## Sus scrofa C4BPB (Complement component 4 binding protein beta)

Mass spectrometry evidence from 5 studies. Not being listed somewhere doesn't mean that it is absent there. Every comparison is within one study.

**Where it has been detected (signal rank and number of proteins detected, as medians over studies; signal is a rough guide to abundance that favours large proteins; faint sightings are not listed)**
blood plasma; no. 91 of 1000 (1 study)
blood serum; no. 120 of 320 (1 study)
lung; no. 2600 of 4600 (1 study)
lung; no. 3400 of 6100 (1 study)

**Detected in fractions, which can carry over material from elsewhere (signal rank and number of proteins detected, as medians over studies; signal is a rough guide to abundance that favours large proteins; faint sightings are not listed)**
blood plasma, depleted of abundant proteins; no. 110 of 1100 (1 study)

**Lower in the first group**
blood plasma of female Yorkshire pigs depleted of abundant proteins, 36 h into the experiment | abdominal sepsis with early APRV vs sham laparotomy | 2.2× (n=4)
lung biopsies of anaesthetised Yorkshire pigs | endpoint after lavage and harmful ventilation vs before injury | 3.3× (n=2)